mnmA – tRNA-specific 2-thiouridylase MnmA, Enterococcus faecalis

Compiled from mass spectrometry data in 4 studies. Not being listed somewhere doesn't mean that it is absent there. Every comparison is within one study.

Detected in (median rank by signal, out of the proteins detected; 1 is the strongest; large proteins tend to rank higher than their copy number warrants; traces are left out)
  cultured cells: rank 370 of 1700 (3 studies, 140 to 950)

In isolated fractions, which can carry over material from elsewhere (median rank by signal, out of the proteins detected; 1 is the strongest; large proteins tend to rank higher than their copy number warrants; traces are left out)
  cultured cells, soluble fraction: rank 390 of 1500 (1 study)

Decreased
  Enterococcus faecalis OG1RF cultures in BHI broth | 4 h vs 1 h after dilution into fresh BHI | 1.5-fold (n=3)